## Probable parvulin-type peptidyl-prolyl cis-trans isomerase (BP3561), Bordetella pertussis [P40415]

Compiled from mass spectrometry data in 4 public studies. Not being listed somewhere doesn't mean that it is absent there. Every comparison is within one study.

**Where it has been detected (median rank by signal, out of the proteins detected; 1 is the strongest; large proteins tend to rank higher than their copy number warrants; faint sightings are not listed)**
cultured cells  no. 22 of 1500 (4 studies, 6 to 43)

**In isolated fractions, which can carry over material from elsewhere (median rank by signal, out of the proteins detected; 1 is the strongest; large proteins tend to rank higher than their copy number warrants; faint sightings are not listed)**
cultured cells, culture medium  no. 25 of 710 (1 study)

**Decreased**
TCA-precipitated culture supernatant of Bordetella pertussis Tohama I grown in Stainer-Scholte medium | JN1 rplN 5'-UTR mutant vs wild type | 1.6-fold (n=3)
Bordetella pertussis Tohama I cells grown in Stainer-Scholte medium | 50 mM MgSO4 modulating conditions vs non-modulating conditions, in wild type | 2.4-fold (n=5)